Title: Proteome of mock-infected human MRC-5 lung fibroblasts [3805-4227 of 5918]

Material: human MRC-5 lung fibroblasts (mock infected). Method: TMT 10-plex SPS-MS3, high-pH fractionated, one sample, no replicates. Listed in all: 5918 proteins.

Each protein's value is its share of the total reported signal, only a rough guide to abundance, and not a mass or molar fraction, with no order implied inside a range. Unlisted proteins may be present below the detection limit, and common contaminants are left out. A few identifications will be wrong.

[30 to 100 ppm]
gene name	protein id
AARS2	Q5JTZ9
ABCB10	Q9NRK6
ABHD6	Q9BV23
ABRACL	Q9P1F3
ACAD8	Q9UKU7
ADNP	Q9H2P0
AFG2B	Q9BVQ7
AGO1	Q9UL18
AKAP17A	Q02040
AKT3	Q9Y243
AKTIP	Q9H8T0
ALG11	Q2TAA5
ALKBH5	Q6P6C2
ANKRD54	Q6NXT1
AP4E1	Q9UPM8
APBA1	Q02410
ARF5	P84085
ARFRP1	Q13795
ARHGAP23	Q9P227
ARL6IP1	Q15041
ARSJ	Q5FYB0
ARSK	Q6UWY0
ATG5	Q9H1Y0
ATP11B	Q9Y2G3
ATP6V0C	P27449
ATP8B2	P98198
ATP9B	O43861
ATRAID	Q6UW56
BABAM1	Q9NWV8
BAG5	Q9UL15
BAZ1A	Q9NRL2
BCAS4	Q8TDM0
BLOC1S5	Q8TDH9
BMP1	P13497
BOD1L2	Q8IYS8
BTN3A3	O00478
C14orf119	Q9NWQ9
CACUL1	Q86Y37
CAMKK2	Q96RR4
CAMSAP1	Q5T5Y3
CANT1	Q8WVQ1
CARD19	Q96LW7
CASC3	O15234
CASS4	Q9NQ75
CBX8	Q9HC52
CCDC51	Q96ER9
CCNT2	O60583
CCT6B	Q92526
CD47	Q08722
CD99	P14209
CDC40	O60508
CDC42EP4	Q9H3Q1
CDK13	Q14004
CDK17	Q00537
CDK5RAP2	Q96SN8
CDK7	P50613
CDR2	Q01850
CEP85L	Q5SZL2
CEP97	Q8IW35
CHKB	Q9Y259
CHLSN	Q9BRJ6
CHML	P26374
CIAO3	Q9H6Q4
CKS1B	P61024
CLCN7	P51798
CLEC16A	Q2KHT3
CLIC6	Q96NY7
CNNM2	Q9H8M5
CNOT7	Q9UIV1
CNPY4	Q8N129
COG8	Q96MW5
COL16A1	Q07092
COMMD6	Q7Z4G1
COMMD8	Q9NX08
CPQ	Q9Y646
CRAMP1	Q96RY5
CRTC2	Q53ET0
CRYBG1	Q9Y4K1
CST3	P01034
CTCF	P49711
CTNNAL1	Q9UBT7
CXorf38	Q8TB03
CYBC1	Q9BQA9
DAXX	Q9UER7
DCAF6	Q58WW2
DDA1	Q9BW61
DDX49	Q9Y6V7
DENND5A	Q6IQ26
DERL2	Q9GZP9
DGKB	Q9Y6T7
DHFR	P00374
DNAH9	Q9NYC9
DNASE1L1	P49184
DNM1	Q05193
DPCD	Q9BVM2
DPF2	Q92785
DPH7	Q9BTV6
DR1	Q01658
DTNA	Q9Y4J8
DYNLT1	P63172
EDRF1	Q3B7T1
EEF2K	O00418
EI24	O14681
EIF4EBP1	Q13541
ELL2	O00472
ELP3	Q9H9T3
EMG1	Q92979
ENOSF1	Q7L5Y1
ENPP1	P22413
ENY2	Q9NPA8
EP300	Q09472
EPHA4	P54764
ERBB2	P04626
EXD2	Q9NVH0
EXOSC2	Q13868
EXT1	Q16394
F9	P00740
FAM20B	O75063
FAM210A	Q96ND0
FASTKD5	Q7L8L6
FBXO44	Q9H4M3
FBXO7	Q9Y3I1
FBXO9	Q9UK97
FGFR1OP2	Q9NVK5
FHIP1B	Q8N612
FKBP5	Q13451
FTL	P02792
FXN	Q16595
GABPA	Q06546
GALC	P54803
GALNT13	Q8IUC8
GAMT	Q14353
GAN	Q9H2C0
GBP3	Q9H0R5
GCFC2	P16383
GID8	Q9NWU2
GNB4	Q9HAV0
GPRIN1	Q7Z2K8
GSKIP	Q9P0R6
GTF2A1	P52655
GUF1	Q8N442
GUSB	P08236
HACD2	Q6Y1H2
HEMK2	Q9Y5N5
HMGN3	Q15651
HSPB7	Q9UBY9
IBTK	Q9P2D0
IER3IP1	Q9Y5U9
IFITM3	Q01628
IFT122	Q9HBG6
IFT74	Q96LB3
INPP4A	Q96PE3
INTS1	Q8N201
INTS10	Q9NVR2
INTS6	Q9UL03
INTS7	Q9NVH2
IRAK1	P51617
ITM2C	Q9NQX7
ITPR2	Q14571
JAGN1	Q8N5M9
JUNB	P17275
KATNAL1	Q9BW62
KDELR1	P24390
KIAA2013	Q8IYS2
KIFAP3	Q92845
KIT	P10721
KLHL11	Q9NVR0
KLHL9	Q9P2J3
LAMTOR3	Q9UHA4
LAMTOR5	O43504
LARP1B	Q659C4
LAYN	Q6UX15
LDHAL6A	Q6ZMR3
LIG4	P49917
LIMCH1	Q9UPQ0
LIMK2	P53671
LRCH2	Q5VUJ6
LRRC14	Q15048
LRRC53	A6NM62
LSM1	O15116
LSM14A	Q8ND56
LSM6	P62312
LUC7L	Q9NQ29
MACROD1	Q9BQ69
MAGI2	Q86UL8
MAK16	Q9BXY0
MAOA	P21397
MAP2	P11137
MAP3K2	Q9Y2U5
MARCHF5	Q9NX47
MAST4	O15021
MB21D2	Q8IYB1
MBOAT2	Q6ZWT7
MCMBP	Q9BTE3
MED1	Q15648
MED10	Q9BTT4
MED8	Q96G25
MFAP1	P55081
MGARP	Q8TDB4
MICU3	Q86XE3
MINDY2	Q8NBR6
MKLN1	Q9UL63
MKNK1	Q9BUB5
MLH1	P40692
MMAB	Q96EY8
MOB3A	Q96BX8
MOCS2	O96033
MORC2	Q9Y6X9
MORC3	Q14149
MPHOSPH10	O00566
MPHOSPH8	Q99549
MPZL1	O95297
MRM3	Q9HC36
MRPL16	Q9NX20
MRPL18	Q9H0U6
MRPL20	Q9BYC9
MRPL28	Q13084
MRPL32	Q9BYC8
MRPL41	Q8IXM3
MRPL55	Q7Z7F7
MRPL57	Q9BQC6
MRPS15	P82914
MRPS18C	Q9Y3D5
MRRF	Q96E11
MT-ND2	P03891
MT-ND5	P03915
MTMR2	Q13614
MTX3	Q5HYI7
MYO19	Q96H55
NAA20	P61599
NCAPH	Q15003
NCOA7	Q8NI08
NDC1	Q9BTX1
NDEL1	Q9GZM8
NDOR1	Q9UHB4
NDUFA11	Q86Y39
NDUFB1	O75438
NDUFB4	O95168
NDUFS5	O43920
NEK6	Q9HC98
NHP2	Q9NX24
NID2	Q14112
NME1	P15531
NME7	Q9Y5B8
NOA1	Q8NC60
NOP9	Q86U38
NRBF2	Q96F24
NSMCE1	Q8WV22
NTAN1	Q96AB6
NUBP1	P53384
NUDT15	Q9NV35
OBSL1	O75147
OGFRL1	Q5TC84
PAG1	Q9NWQ8
PAK4	O96013
PBX1	P40424
PCBP3	P57721
PCBP4	P57723
PCDHGB5	Q9Y5G0
PCGF2	P35227
PCMTD1	Q96MG8
PDXP	Q96GD0
PEX16	Q9Y5Y5
PFN2	P35080
PGP	A6NDG6
PHF23	Q9BUL5
PHIP	Q8WWQ0
PIK3CB	P42338
PIR	O00625
PJA2	O43164
PLAUR	Q03405
PLCH1	Q4KWH8
PLD1	Q13393
PLEKHF2	Q9H8W4
PLEKHG2	Q9H7P9
PLSCR3	Q9NRY6
PNO1	Q9NRX1
POGZ	Q7Z3K3
POLE3	Q9NRF9
POLR1F	Q3B726
POLR2L	P62875
POLR2M	Q6EEV4
PPP1R3D	O95685
PPP2R1B	P30154
PPT2	Q9UMR5
PRRG1	O14668
PRTFDC1	Q9NRG1
PTPN2	P17706
PTPRA	P18433
PTPRS	Q13332
PTRHD1	Q6GMV3
PTS	Q03393
PYCARD	Q9ULZ3
QRSL1	Q9H0R6
QSOX2	Q6ZRP7
QTRT1	Q9BXR0
RAC2	P15153
RALGAPB	Q86X10
RASGRF2	O14827
RASL11A	Q6T310
RBBP5	Q15291
RBL2	Q08999
RBM19	Q9Y4C8
REEP3	Q6NUK4
REM1	O75628
RETREG3	Q86VR2
REXO4	Q9GZR2
RIC1	Q4ADV7
RIF1	Q5UIP0
RIMOC1	A6NDU8
RIOK2	Q9BVS4
RIOX2	Q8IUF8
RNF41	Q9H4P4
RPA2	P15927
RPAP1	Q9BWH6
RPE	Q96AT9
RPRD1B	Q9NQG5
RPS6KB2	Q9UBS0
RSRC2	Q7L4I2
RTL8C	A6ZKI3
RWDD4	Q6NW29
RXRB	P28702
S100A16	Q96FQ6
SARAF	Q96BY9
SBF2	Q86WG5
SCAMP2	O15127
SCD5	Q86SK9
SCO1	O75880
SCO2	O43819
SCUBE3	Q8IX30
SDC4	P31431
SDF2	Q99470
SDHC	Q99643
SECISBP2L	Q93073
SELENOF	O60613
SELENOO	Q9BVL4
SELENOS	Q9BQE4
SEPTIN6	Q14141
SERINC1	Q9NRX5
SHTN1	A0MZ66
SLC1A1	P43005
SLC1A4	P43007
SLC20A1	Q8WUM9
SLC25A29	Q8N8R3
SLC2A3	P11169
SLC30A1	Q9Y6M5
SLC34A3	Q8N130
SLC35E1	Q96K37
SLC39A11	Q8N1S5
SLC39A14	Q15043
SLC39A6	Q13433
SLC7A5	Q01650
SMAP1	Q8IYB5
SMNDC1	O75940
SMYD3	Q9H7B4
SMYD5	Q6GMV2
SNRPB2	P08579
SNX15	Q9NRS6
SNX30	Q5VWJ9
SPCS3	P61009
SPG11	Q96JI7
SPPL2B	Q8TCT7
SRR	Q9GZT4
SRXN1	Q9BYN0
SSU72	Q9NP77
STK11IP	Q8N1F8
STX6	O43752
STXBP6	Q8NFX7
SUGP1	Q8IWZ8
SV2A	Q7L0J3
SYDE1	Q6ZW31
SYNGR2	O43760
TANGO2	Q6ICL3
TEAD3	Q99594
TELO2	Q9Y4R8
TERF2	Q15554
TFB2M	Q9H5Q4
TFCP2	Q12800
TGFB1	P01137
THOC1	Q96FV9
THOC7	Q6I9Y2
TIMM13	Q9Y5L4
TIMM8A	O60220
TMEM115	Q12893
TMEM119	Q4V9L6
TMEM176A	Q96HP8
TMEM192	Q8IY95
TMEM245	Q9H330
TMEM68	Q96MH6
TMUB1	Q9BVT8
TNFRSF10D	Q9UBN6
TOMM20	Q15388
TOR1B	O14657
TPCN1	Q9ULQ1
TRAPPC2	P0DI81
TRIM16	O95361
TRIM44	Q96DX7
TRPC4AP	Q8TEL6
TSPO	P30536
TTC4	O95801
TUBAL3	A6NHL2
TXNRD2	Q9NNW7
UBAC1	Q9BSL1
UBL7	Q96S82
UQCC1	Q9NVA1
UQCR10	Q9UDW1
UQCRH	P07919
USP46	P62068
VAMP5	O95183
VAMP7	P51809
WARS2	Q9UGM6
WASF1	Q92558
WDR13	Q9H1Z4
WDR59	Q6PJI9
XIRP1	Q702N8
ZC3H11A	O75152
ZFYVE19	Q96K21
ZKSCAN1	P17029
ZKSCAN8	Q15776
ZMYM5	Q9UJ78
ZMYND11	Q15326
ZNF7	P17097
ZWILCH	Q9H900